**AARS AARS protein in Bos taurus**

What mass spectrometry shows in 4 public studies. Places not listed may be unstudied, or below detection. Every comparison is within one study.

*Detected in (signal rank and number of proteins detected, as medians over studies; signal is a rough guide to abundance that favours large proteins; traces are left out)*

• MDBK cells [rank 92 of 3100 (1 study)]
• MDBK cells (Bos taurus with Caprine alphaherpesvirus 1) [rank 100 of 3100 (1 study)]
• anterior pituitary [rank 1100 of 3800 (1 study)]
• testis [rank 1300 of 4400 (1 study)]
• vitreous humor [rank 660 of 1200 (1 study)]

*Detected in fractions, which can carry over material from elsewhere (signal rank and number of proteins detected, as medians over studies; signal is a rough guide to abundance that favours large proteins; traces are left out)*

• vitreous humor, extracellular vesicles [rank 240 of 970 (1 study)]